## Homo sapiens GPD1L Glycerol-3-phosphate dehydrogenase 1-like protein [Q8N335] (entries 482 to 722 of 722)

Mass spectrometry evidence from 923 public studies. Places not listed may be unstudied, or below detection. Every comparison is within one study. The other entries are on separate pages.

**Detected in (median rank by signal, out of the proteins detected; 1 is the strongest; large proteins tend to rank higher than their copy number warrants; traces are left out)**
- astrocytes (Homo sapiens with Severe acute respiratory syndrome coronavirus 2) | no. 3100 of 5600 (1 study)
- 143B cells | no. 2800 of 4500 (1 study)
- H441 cells | no. 3700 of 7700 (2 studies, 3500 to 3900)
- WaGa cells (Homo sapiens with Merkel cell polyomavirus) | no. 2600 of 4000 (1 study)
- myotubes | no. 2900 of 4800 (1 study)
- AML blasts | no. 3200 of 5800 (2 studies, 2800 to 3500)
- CD4+ CAR-T cells | no. 3000 of 5100 (1 study)
- colon cancer cells | no. 3300 of 6100 (1 study)
- H9 embryonic stem cells | no. 2800 of 4600 (1 study)
- KYSE-270 cells | no. 3800 of 8300 (1 study)
- iPSC-derived cardiomyocytes | no. 3400 of 6300 (4 studies, 790 to 6400)
- hTERT RPE-1 cells | no. 3800 of 7800 (2 studies, 3600 to 3900)
- astrocytes (Homo sapiens with Human immunodeficiency virus 1 with Severe acute respiratory syndrome coronavirus 2) | no. 3200 of 5600 (1 study)
- Caco-2 cells (Homo sapiens with Severe acute respiratory syndrome coronavirus 2) | no. 3400 of 6300 (2 studies, 3000 to 3800)
- CD34+ bone marrow cells | no. 2700 of 4100 (1 study)
- SNU-423 cells | no. 3500 of 6600 (1 study)
- N/TERT-1 keratinocytes | no. 3600 of 6900 (1 study)
- AMO-1 cells | no. 3100 of 5300 (1 study)
- A2780 cells | no. 3700 of 7300 (3 studies, 3400 to 4300)
- KM12 cells | no. 3200 of 5500 (2 studies, 1900 to 4500)
- iPSC-derived astrocytes | no. 3600 of 6900 (3 studies, 2600 to 4600)
- K562 cells | no. 3600 of 6900 (16 studies, middle half 3000 to 3700)
- HT-1080 cells | no. 3500 of 6600 (4 studies, 3000 to 3800)
- AGS cells | no. 3200 of 5300 (3 studies, 2900 to 3200)
- AsPC-1 cells | no. 3600 of 6700 (1 study)
- HepAD38 cells | no. 2900 of 4400 (1 study)
- A-498 cells | no. 3800 of 7400 (1 study)
- Huh7 cells (Homo sapiens with MERS coronavirus) | no. 3700 of 6900 (1 study)
- KGN cells | no. 3000 of 4600 (2 studies, 2800 to 3200)
- umbilical vein endothelial cells | no. 3500 of 5900 (3 studies, 1600 to 4100)
- A549-ACE2 cells | no. 3400 of 5700 (3 studies, 2500 to 3800)
- liver sinusoidal endothelial cells | no. 3800 of 6800 (1 study)
- medulloblastoma | no. 4000 of 7700 (2 studies, 3600 to 4400)
- ES-2 cells | no. 3200 of 4800 (1 study)
- SK-MEL-28 cells | no. 4800 of 11000 (1 study)
- A375R cells | no. 3500 of 5600 (1 study)
- A549 cells (Homo sapiens with Simian adenovirus Y25 with Severe acute respiratory syndrome coronavirus 2) | no. 3700 of 6400 (1 study)
- trophoblast stem cells | no. 3400 of 5200 (2 studies, 2900 to 3800)
- iPSC-derived endothelial cells | no. 3800 of 6700 (1 study)
- Panc-1 cells | no. 4300 of 8400 (3 studies, 830 to 5100)
- RS4;11 cells | no. 3600 of 5800 (1 study)
- MRC-5 cells | no. 3600 of 5900 (1 study)
- iPSC-derived astrocytes (Homo sapiens with JC polyomavirus) | no. 4100 of 7600 (1 study)
- SK-MEL-239 cells | no. 3300 of 4700 (1 study)
- D283 Med cells | no. 4700 of 9600 (1 study)
- MRC-5 cells (Homo sapiens with Simian adenovirus Y25 with Severe acute respiratory syndrome coronavirus 2) | no. 3700 of 5900 (1 study)
- renal proximal tubular epithelial cells | no. 4300 of 7500 (1 study)
- HCT-15 cells | no. 3800 of 5900 (2 studies, 3400 to 4200)
- HFFF-TERT fibroblasts (Homo sapiens with human cytomegalovirus) | no. 3700 of 5800 (1 study)
- U2OS cells | no. 4300 of 7600 (7 studies, 3200 to 4800)
- luminal progenitor cells | no. 3800 of 5800 (1 study)
- HFFF2 cells (Homo sapiens with Human betaherpesvirus 5) | no. 4100 of 6800 (1 study)
- mesenchymal stem cells | no. 4400 of 7500 (1 study)
- COR-L24 cells | no. 4600 of 8500 (1 study)
- induced hepatocytes | no. 3900 of 5900 (1 study)
- renal proximal tubular epithelial cells (Homo sapiens with BK polyomavirus) | no. 4400 of 7500 (1 study)
- A549 cells (Homo sapiens with Human adenovirus C serotype 5) | no. 3800 of 5600 (1 study)
- iPSC-derived neuronal cells | no. 4400 of 7600 (1 study)
- Ewing sarcoma xenograft tumors (Homo sapiens with Mus musculus) | no. 3800 of 5600 (1 study)
- 2-cell embryo | no. 4100 of 6100 (1 study)
- foreskin fibroblasts | no. 4900 of 9000 (1 study)
- BE(2)-C cells | no. 4500 of 7400 (1 study)
- cultured breast cell line | no. 4500 of 6900 (1 study)
- head and neck squamous cell carcinoma tumor | no. 5100 of 9200 (1 study)
- EBC-1 cells | no. 4500 of 7100 (1 study)
- OV81.2 cells | no. 4600 of 7200 (1 study)
- lentoid bodies | no. 5100 of 8700 (1 study)
- fibroblasts | no. 4500 of 6800 (1 study)
- skin tumor | no. 4400 of 6500 (1 study)
- fibroblasts (Homo sapiens with Human betaherpesvirus 5) | no. 4600 of 6900 (1 study)
- GAMG cells | no. 4600 of 7000 (2 studies, 4100 to 5100)
- embryoid bodies | no. 5400 of 9500 (1 study)
- embryonic stem cells | no. 5300 of 9000 (1 study)
- 1BR3-hTERT cells | no. 4900 of 7400 (1 study)
- SU.86.86 cells | no. 5200 of 7900 (1 study)
- induced pluripotent stem cells | no. 5200 of 7900 (5 studies, 4700 to 6400)
- MD55A3 cells | no. 5200 of 7700 (1 study)

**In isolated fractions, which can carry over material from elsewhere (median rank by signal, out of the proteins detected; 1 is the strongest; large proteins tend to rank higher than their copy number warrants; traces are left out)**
- brain white matter, myelin | no. 300 of 4600 (1 study)
- retina, RIPA buffer extract | no. 360 of 4600 (1 study)
- angular gyrus, Sarkosyl-soluble fraction | no. 480 of 4000 (1 study)
- cerebral cortex, synaptoneurosomes | no. 620 of 5400 (1 study)
- seminal plasma, extracellular vesicles | no. 410 of 2200 (1 study)
- substantia nigra, synaptosomes | no. 280 of 1100 (1 study)
- fetal cortex cerebroids, insoluble extracellular matrix fraction | no. 440 of 2500 (1 study)
- angular gyrus, sarkosyl-insoluble fraction | no. 820 of 7500 (1 study)
- white matter, extracellular vesicles | no. 670 of 3500 (1 study)
- HEK293T cells, REEP5-positive ER membrane vesicles | no. 760 of 3700 (1 study)
- bronchial epithelial cells, mucus | no. 840 of 4000 (1 study)
- nasal epithelial cells, mucus | no. 840 of 4000 (1 study)
- hippocampus, lysis buffer extract | no. 930 of 4300 (1 study)
- retina, lysis buffer extract | no. 970 of 4400 (1 study)
- spinal cord, synaptoneurosomes | no. 1100 of 5500 (1 study)
- HEK293T cells, microsomes | no. 1200 of 6400 (1 study)
- HEK293F cells, cytoplasm | no. 1400 of 5700 (1 study)

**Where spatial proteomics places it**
- cytosol | U2OS cells, SGBS adipocytes, SGBS preadipocytes, A549 cells

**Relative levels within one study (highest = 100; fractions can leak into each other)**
- SK-BR-3 cells 100, MCF7 cells 87, LCC2 cells 61, HCC70 cells 48, down to BT-549 cells 29
- HCC1419 cells 100, MCF7 cells 98, T47D cells 82, MDA-MB-157 cells 50, down to SUM149PT cells 30
- MDA-MB-453 cells 100, SUM185PE cells 83, MDA-MB-468 cells 39, MDA-MB-231 cells 31, down to BT-549 cells 23
- Kupffer cells 100, liver sinusoidal endothelial cells 20, hepatic stellate cells 17
- RKO cells 100, HT-29 cells 60, induced pluripotent stem cells 29
- T47D cells 100, MCF7 cells 83, HCC1937 cells 38, MDA-MB-415 cells 7, down to BT-20 cells 6
- ME-1 cells 100, HL-60 cells 55, MM1 cells 50, KG-1 cells 45, down to SD-1 cells 6
- A375 cells 100, SK-MEL-1 cells 98, G-361 cells 64, SK-MEL-3 cells 60, down to RPMI-7951 cells 33
- COG-LL-402h cells 100, DND-41 cells 86, TALL-104 cells 85, COG-LL-355h cells 81, down to RPMI-8402 cells 14
- TT cells 100, KYSE-270 cells 74, COR-L24 cells 54, SU.86.86 cells 29
- HUVEC 100, iPSC-derived endothelial cells 38, induced pluripotent stem cells 14
- Jurkat cells 100, HEK293T cells 93, SK-N-AS cells 37, CAL-33 cells 19
- HEK293T cells 100, HCT116 cells 90, RPE1 cells 40, U2OS cells 31
- Hep3B cells 100, SNU-387 cells 92, Huh7 cells 85, HepG2 cells 56, down to HLF cells 12
- MCF7 cells 100, SK-MEL-2 cells 36, BLM cells 33, Jurkat cells 29, down to LPS141 cells 15
- HPAC cells 100, MIA PaCa-2 cells 91, SW1990 cells 37, AsPC-1 cells 36, down to Panc 10.05 cells 1
- Hep3B cells 100, SNU-387 cells 91, Huh7 cells 85, HepG2 cells 56, down to HLF cells 12
- OVSAHO cells 100, KURAMOCHI cells 57, NIH:OVCAR-3 cells 41, IGROV1 cells 32, down to JHOC-5 cells 11
- NOMO-1 cells 100, K562 cells 50, MOLM-16 cells 40
- fractions of MDA-MB-231 cells: motile vesicles 100, blebbisomes 74, large extracellular vesicles 70, small extracellular vesicles 34

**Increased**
- PeS-9 (4 µM, 48 h) vs DMSO vehicle [human 22Rv1 prostate cancer cells]: quantified only in PeS-9 48 h (n=3)
- 22Rv1 prostate cancer cells vs benign RWPE-1 cells, both in MEM [human 22Rv1 prostate cancer cells vs human RWPE-1 benign prostate epithelial cells]: 3.1-fold (n=3)
- osteogenic induction for 14 days vs growth medium (day 0), mock control cells [human ASC/TERT1 adipose-derived mesenchymal stem cells carrying an empty vector]: 1.6-fold (n=3)
- osteogenic induction for 14 days vs growth medium (day 0), control shRNA cells [human ASC/TERT1 adipose-derived mesenchymal stem cells carrying a control shRNA vector]: 1.6-fold (n=3)
- day 70 vs day 0 of differentiation [human cerebral organoids derived from stem cells]: 2.1-fold (n=4)
- day 120 vs day 0 of differentiation [human cerebral organoids derived from stem cells]: 2.6-fold (n=4)
- differentiated cells vs stem cells [differentiated epithelial cells of human colon organoids grown in vitro vs stem cells of human colon organoids grown in vitro]: 1.9-fold (n=3)
- 14 days of differentiation (PBS) vs undifferentiated [human neural stem cells differentiated in culture for 14 days vs human neural stem cells in culture]: 2.2-fold (n=3)
- rosiglitazone vs solvent control [adipocytes differentiated in culture from stromal vascular fraction cells of human subcutaneous adipose tissue]: 9.8-fold (n=7)
- embryoid body differentiation vs undifferentiated stem cells [embryoid bodies differentiated from human HS980 embryonic stem cells vs human HS980 embryonic stem cells]: 1.3-fold (n=3)
- gefitinib-resistant HCC827/GR vs parental HCC827 [human HCC827 lung adenocarcinoma cells]: 1.5-fold (n=3)
- 14 days on 2D polystyrene vs day 0 [CD34-positive hematopoietic stem cells from mobilized peripheral blood of healthy donors, expanded in vitro]: 1.6-fold (n=4)
- 14 days on 3D PDMS scaffolds vs day 0 [CD34-positive hematopoietic stem cells from mobilized peripheral blood of healthy donors, expanded in vitro]: 1.7-fold (n=4)
- HNF4A DNA-binding domain deletion vs wild type, at day 9 [hepatic progenitor cells (day 9 of differentiation) derived from human embryonic stem cells]: quantified only in Day 9 DBD mutant (n=4)
- testosterone, follistatin and myokine cocktail combined vs untreated [human embryonic stem cell-derived skeletal muscle myotubes (GENEA016 line) differentiated in culture]: 1.5-fold (n=3)
- follistatin vs untreated [human embryonic stem cell-derived skeletal muscle myotubes (GENEA016 line) differentiated in culture]: 1.7-fold (n=3)
- replicative senescent vs proliferative, both ATP-supplemented [NP-40-insoluble fraction of human IMR90 lung fibroblasts]: 1.6-fold (n=4)
- replicative senescence vs proliferative cells [human IMR90 lung fibroblasts]: 1.6-fold (n=4)
- Ngn2-induced neurons (18 days) vs hiPSCs [human hiPSC-derived Ngn2-induced neurons vs human hiPSCs]: 23-fold (n=2)
- day 1 vs day 0 of neuronal differentiation [H9 human embryonic stem cells differentiating into induced neurons by NGN2 induction]: 1.4-fold (n=2)
- day 2 vs day 0 of neuronal differentiation [H9 human embryonic stem cells differentiating into induced neurons by NGN2 induction]: 2.4-fold (n=2)
- day 4 vs day 0 of neuronal differentiation [H9 human embryonic stem cells differentiating into induced neurons by NGN2 induction]: 2.9-fold (n=2)
- day 6 vs day 0 of neuronal differentiation [H9 human embryonic stem cells differentiating into induced neurons by NGN2 induction]: 2.9-fold (n=2); this study has 3 more such comparisons
- day 40 neurons vs undifferentiated iPSCs [human iPSC-derived NGN2-induced glial-free excitatory neurons (igNeurons) differentiated from iPSCs]: 2.2-fold (n=3)
- day 7 of neuronal induction vs undifferentiated iPSCs [human iPSC-derived cells carrying doxycycline-inducible NGN2, cultured feeder-free]: 5-fold (n=3)
- day 14 of neuronal induction vs undifferentiated iPSCs [human iPSC-derived cells carrying doxycycline-inducible NGN2, cultured feeder-free]: 8-fold (n=3)
- day 60 vs day 5 of maturation, wild type [human iPSC-derived cardiomyocytes]: 22-fold (n=3)
- day 60 vs day 5 of maturation, cTnC D65A mutant [human iPSC-derived cardiomyocytes]: 77-fold (n=3)
- iPSC-derived endothelial cells (day 21) vs undifferentiated iPSCs [human iPSC-derived endothelial cells vs human induced pluripotent stem cells]: 2.4-fold (n=3)
- day 17 of differentiation vs day 0 [human induced pluripotent stem cells differentiated into keratinocytes in culture]: 2.2-fold (n=5)
- day 7 of neuronal differentiation vs undifferentiated iPSCs [human KOLF2.1J iPSCs differentiated into neurons in culture]: 3.8-fold (n=5)
- day 10 of neuronal differentiation vs undifferentiated iPSCs [human KOLF2.1J iPSCs differentiated into neurons in culture]: 7.7-fold (n=5)
- day 14 of neuronal differentiation vs undifferentiated iPSCs [human KOLF2.1J iPSCs differentiated into neurons in culture]: 11-fold (n=5)
- day 21 of neuronal differentiation vs undifferentiated iPSCs [human KOLF2.1J iPSCs differentiated into neurons in culture]: 15-fold (n=5)
- day 28 of neuronal differentiation vs undifferentiated iPSCs [human KOLF2.1J iPSCs differentiated into neurons in culture]: 19-fold (n=5)
- day 21 of differentiation vs day 0 iPSCs [human Ff-I01 iPSCs differentiated into hepatocyte-like cells in 2D culture]: 1.9-fold (n=3)
- apical-out suspension culture vs Matrigel culture, both in differentiation medium for 6 days [human jejunal enteroids derived from adult stem cells]: 2-fold (n=4)
- imatinib-resistant ImR vs parental K562, both drug-free [human K562 chronic myeloid leukemia cells and their imatinib-resistant derivative ImR]: 2.3-fold (n=4)
- chromophobe renal cell carcinoma tumour vs adjacent healthy kidney tissue [adjacent non-tumour kidney tissue from patients with chromophobe renal cell carcinoma]: 3.9-fold (n=10)
- differentiation day 2 (48 h) vs proliferating myoblasts (day -1) [immortalized human KM155C25 skeletal muscle satellite cells]: 1.6-fold (n=3)
- differentiation day 3 (72 h) vs proliferating myoblasts (day -1) [immortalized human KM155C25 skeletal muscle satellite cells]: 2-fold (n=3)
- differentiation day 4 (96 h) vs proliferating myoblasts (day -1) [immortalized human KM155C25 skeletal muscle satellite cells]: 2.4-fold (n=3)
- hepatocellular carcinoma tumor vs adjacent non-tumor tissue [liver tissue from patients with hepatocellular carcinoma]: 2.1-fold (n=124)
- LNCaP prostate cancer cells vs benign RWPE-1 cells, both in MEM [human LNCaP prostate cancer cells vs human RWPE-1 benign prostate epithelial cells]: 2.2-fold (n=3)
- day 15 of differentiation vs day 0, wild type [human LUHMES cells differentiated towards neurons in culture]: 1.7-fold (n=3)
- lung adenocarcinoma vs squamous cell carcinoma [formalin-fixed paraffin-embedded non-small cell lung cancer tissue]: 2.4-fold (n=14)
- STARD7 shRNA knockdown vs control shRNA [human MCF7 breast cancer cells]: 1.7-fold (n=3)
- long-term estrogen-deprived (LTED) cells in their own estrogen-free medium vs parental cells in normal medium [human MCF7 breast cancer cells]: 1.6-fold (n=3)
- palbociclib (7 days) vs DMSO, in serum-containing medium [human MDA-MB-231 breast cancer cells]: 1.5-fold (n=2)
- palbociclib (7 days) vs DMSO, serum-free medium for the last 24 h [human MDA-MB-231 breast cancer cells]: 1.6-fold (n=3)
- radioresistant vs parental (radiosensitive) [human MDA-MB-231 triple-negative breast cancer cells]: 1.6-fold (n=3)
- day 10 vs day 1 of differentiation, without IGF1 [primary human myotubes differentiated in culture from skeletal muscle myoblasts in serum-free medium]: 2.1-fold (n=4)
- day 10 vs day 1 of differentiation, with IGF1 [primary human myotubes differentiated in culture from skeletal muscle myoblasts in serum-free medium]: 2.7-fold (n=4)
- RMC-7977 (168 h) vs DMSO [human PANC-1 pancreatic cancer cells]: 1.8-fold (n=3)
- day 59 duct-like organoids vs day 13 pancreatic progenitors [pancreatic cells differentiated in vitro from human embryonic stem cell line HUES8]: 3.4-fold (n=3)
- 5 uM brequinar (7 days) vs DMSO [human PaTu-8902 pancreatic cancer cells]: 1.6-fold (n=3)
- PC3 prostate cancer cells vs benign RWPE-1 cells, both in MEM [human PC3 prostate cancer cells vs human RWPE-1 benign prostate epithelial cells]: 3.8-fold (n=3)
- day 18 vs day 0 of neuronal induction, 2D culture [human ReNcell neural stem cells differentiated into neurons]: 1.4-fold (n=2)
- enlarged cells vs contact-inhibited cells, both in palbociclib for 6 days [human RPE1 cells arrested in G1 with palbociclib]: 1.4-fold (n=3)
- long-term endurance training vs untrained, in women [vastus lateralis skeletal muscle of adult women]: 1.3-fold (n=8)
- day 60 vs day 40 [intact dorsal forebrain-enriched telencephalic organoids grown from human H9 embryonic stem cells]: 1.8-fold (n=3)
- day 90 vs day 60 [intact dorsal forebrain-enriched telencephalic organoids grown from human H9 embryonic stem cells]: 1.4-fold (n=3)

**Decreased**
- ulcerative colitis affected area vs control [ascending colon biopsies from pediatric patients]: 3.2-fold (n=30)
- EBV infection (14 days) vs uninfected [primary B cells isolated from human peripheral blood and cultured]: 1.4-fold (n=3)
- EBV infection (28 days) vs uninfected [primary B cells isolated from human peripheral blood and cultured]: 2.3-fold (n=3)
- BT-549 triple-negative breast cancer cells vs non-tumorigenic MCF-10A cells [human BT-549 breast cancer cells vs human MCF-10A breast epithelial cells]: 2.4-fold (n=9)
- colon tumour vs non-tumour mucosa [extracellular vesicles isolated from the interstitium of human colon tissue]: 1.9-fold (n=10)
- primary colorectal cancer tumour vs normal colon tissue [formalin-fixed paraffin-embedded tissue from colorectal cancer patients]: 2-fold (n=16)
- colorectal cancer tumor vs adjacent normal tissue [colon tissue from colorectal cancer patients]: 1.6-fold (n=45)
- inflamed Crohn's disease vs non-IBD control [colon mucosa from surgical resections of humans]: 1.8-fold (n=8)
- colorectal cancer vs adenoma [colorectal carcinoma tissue vs colorectal adenoma tissue]: 2.1-fold (n=30)
- colorectal adenocarcinoma vs matched benign colonic mucosa [colorectal adenocarcinoma tissue of colorectal cancer patients vs colonic mucosa of colorectal cancer patients]: 2.4-fold (n=15)
- FBL knockdown vs scrambled control, 48 h [cultured human cells]: 1.7-fold (n=3)
- FBL knockdown vs scrambled control, 96 h [cultured human cells]: 1.6-fold (n=3)
- DRESS vs healthy skin [pan-cytokeratin-positive keratinocytes laser-microdissected from FFPE skin biopsies of people]: 1.7-fold (n=5)
- TM9SF2 knockdown vs non-targeting shRNA control [human H460 lung cancer cells]: 1.7-fold (n=3)
- USP18 knockout vs wild type, both treated with IFN [human HAP1 cells]: 1.7-fold (n=3)
- IFNα2a vs untreated, in USP18 knockout [human HAP1 cells]: 1.8-fold (n=3)
- iPSC 201B7 vs parental dermal fibroblasts [human induced pluripotent stem cells 201B7 vs human dermal fibroblasts HDF1388 in culture]: 4.1-fold (n=3)
- aneurysm tissue without thrombus vs control aorta [infrarenal abdominal aorta tissue from human adults]: 2.9-fold (n=5)
- lesional vs non-lesional skin of psoriasis patients [laser-microdissected inner epidermis (excluding stratum corneum) of human skin biopsies]: 1.9-fold (n=8)
- lesional psoriasis skin vs healthy control skin [laser-microdissected inner epidermis (excluding stratum corneum) of human skin biopsies]: 1.7-fold (n=8)
- day 7 of differentiation vs day 0 iPSCs [human Ff-I01 iPSCs differentiated into hepatocyte-like cells in 2D culture]: 2.2-fold (n=3)
- day 9 of differentiation vs day 0 iPSCs [human Ff-I01 iPSCs differentiated into hepatocyte-like cells in 2D culture]: 1.7-fold (n=3)
- day 11 of differentiation vs day 0 iPSCs [human Ff-I01 iPSCs differentiated into hepatocyte-like cells in 2D culture]: 1.5-fold (n=3)
- chronic BRAF-inhibitor resistant vs parental, both DMSO-treated [human K029A melanoma cells]: 2.1-fold (n=3)
- T-cell-mediated rejection vs stable graft function control [formalin-fixed paraffin-embedded kidney transplant biopsies from patients]: quantified only in stable control (n=5, technical repeats)
- idiopathic pulmonary fibrosis vs control [lung tissue biopsies from adult patients]: 2-fold (n=11)
- lung adenocarcinoma vs matched adjacent normal lung [surgically resected lung tissue from lung adenocarcinoma patients]: 2.4-fold (n=22)
- lung tumor vs normal tumor-adjacent tissue [lung tissue of non-small cell lung cancer patients]: 2.8-fold (n=25)
- squamous cell carcinoma vs adenocarcinoma [early-stage non-small cell lung cancer tumours]: 1.6-fold (n=32)
- large cell carcinoma vs adenocarcinoma [early-stage non-small cell lung cancer tumours]: 1.5-fold (n=22)
- large cell neuroendocrine carcinoma vs adenocarcinoma [early-stage non-small cell lung cancer tumours]: 1.6-fold (n=10)
- TGF-β1 (10 days) vs untreated [human MCF10A cells]: 1.7-fold (n=2)
- FGF2 (24 h) vs control [human MCF-7 breast cancer cells]: 1.5-fold (n=3)
- CAF-induced MDSC vs immature dendritic cells [monocyte-derived myeloid cells from healthy human blood donors]: 3.3-fold (n=3)
- pancreatic ductal adenocarcinoma vs normal [formalin-fixed paraffin-embedded pancreas tissue from people]: 3.9-fold (n=9)
- differentiated vs undifferentiated, wild type [human SH-SY5Y neuroblastoma cells]: 2-fold (n=3)
- MZ1-resistant vs parental [human SUM159 breast cancer cells]: 2.7-fold (n=4)
- SW620 vs SW480 cells [human SW620 colorectal adenocarcinoma cells vs human SW480 colorectal adenocarcinoma cells]: 1.4-fold (n=3)

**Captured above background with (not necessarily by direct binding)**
- MIA40-Strep pull-down vs mock control pull-down [Strep pull-downs from human HEK Flp-In T-REx cells expressing MIA40-Strep vs Strep pull-downs from human HEK Flp-In T-REx cells expressing no bait (mock)]: quantified only in MIA40-Strep (n=8)
- TwinStrep-AMPK alpha1 pull-down vs vector control pull-down [Strep affinity pull-downs from human HEK293T cells]: 4.5-fold (n=3)
- AIFM1-HA pull-down vs mock [anti-HA pull-downs from human HEK293T AIFM1 knockout cells]: quantified only in AIFM1-HA (n=4)

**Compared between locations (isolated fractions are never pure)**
- density fraction 4 (endo-lysosomal-enriched EVs) vs fraction 1 (plasma membrane-enriched EVs) [extracellular vesicles isolated by density gradient from postmortem brain tissue of individuals with Alzheimer's disease]: 2-fold lower (n=8)
- cortical plate vs ventricular zone [microdissected layers of human developing neocortex]: 9.2-fold higher (n=4, technical repeats)
- fibroblastic foci vs IPF alveoli [laser-capture microdissected formalin-fixed lung tissue from humans]: 1.5-fold higher (n=12)
- nuclear fraction vs cytoplasmic fraction [Homo sapiens HEK293F cells]: quantified only in cytoplasm input (n=4)
- HepG2 cells vs PH5CH hepatocytes [Homo sapiens]: 2.7-fold higher (n=3)
- HT-29 cells vs iPSCs [Homo sapiens]: 2-fold higher (n=3)
- HUVECs vs iPSCs [Homo sapiens]: 5.4-fold higher (n=3)
- hiPS cells vs HEK293 cells, both carrying inducible KRAB-dCas9 [Homo sapiens]: 47-fold lower (n=3)
- KURAMOCHI vs OVSAHO cells [Homo sapiens]: 1.8-fold lower (n=6)
- KURAMOCHI vs CAOV3 cells [Homo sapiens]: 3.8-fold higher (n=6)
- MCF-7 vs HEK293 cells [Homo sapiens]: 7.2-fold higher (n=3)
- MoVes vs small EVs [extracellular vesicles from human MDA-MB-231 breast cancer cells]: 3-fold higher (n=3)
- hSYN1::dTomato+ neurons vs SOX2::EGFP+ progenitors at day 40 [Homo sapiens]: 1.4-fold higher (n=3)
- hSYN1::dTomato+ neurons vs SOX2::EGFP+ progenitors at day 60 [Homo sapiens]: 2.2-fold higher (n=3)
- hSYN1::dTomato+ neurons vs SOX2::EGFP+ progenitors at day 90 [Homo sapiens]: 1.6-fold higher (n=3)
- hSYN1::dTomato+ neurons vs SOX2::EGFP+ progenitors at day 120 [Homo sapiens]: 1.4-fold higher (n=3)
- PC3 vs 22RV1 cells, both vehicle controls in full medium [Homo sapiens]: 4.8-fold higher (n=2)
- RKO cells vs iPSCs [Homo sapiens]: 3.4-fold higher (n=3)
- type II vs type I fibers, before training [Homo sapiens skeletal muscle]: 1.6-fold lower (n=12)
- fast-twitch vs slow-twitch fibers, before training [Homo sapiens skeletal muscle fibers]: 2.4-fold lower (n=5)
- type 2 vs type 1 fibres, before training [Homo sapiens]: 1.7-fold lower (n=4)

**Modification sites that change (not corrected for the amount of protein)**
- K33 acetylation (Q8N335): HDAC3 knockout with catalytically inactive HDAC3 vs wild type [human HAP1 cells]: 1.4-fold lower (n=3)